**Pseudomonas putida PP_5023 Amino acid ABC transporter, permease protein**

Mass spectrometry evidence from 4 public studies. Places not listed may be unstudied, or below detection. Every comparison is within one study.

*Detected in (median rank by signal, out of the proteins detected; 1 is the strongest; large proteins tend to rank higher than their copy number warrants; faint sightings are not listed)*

cultured cells [no. 1300 of 2100 (4 studies, 870 to 1400)]

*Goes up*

Pseudomonas putida KT2440 CRISPRi strains engineered for isoprenol production | CRISPRi PP_0368+PP_0751+PP_4189 vs control strain | 2.7-fold (n=3)
Pseudomonas putida KT2440 CRISPRi strains engineered for isoprenol production | CRISPRi PP_0368+PP_0812+PP_0814 vs control strain | 2.7-fold (n=3)
Pseudomonas putida KT2440 CRISPRi strains engineered for isoprenol production | CRISPRi PP_0751+PP_0814+PP_4189 vs control strain | 2.9-fold (n=3)
Pseudomonas putida KT2440 CRISPRi strains engineered for isoprenol production | CRISPRi PP_0812+PP_0813+PP_0814 vs control strain | 3-fold (n=3)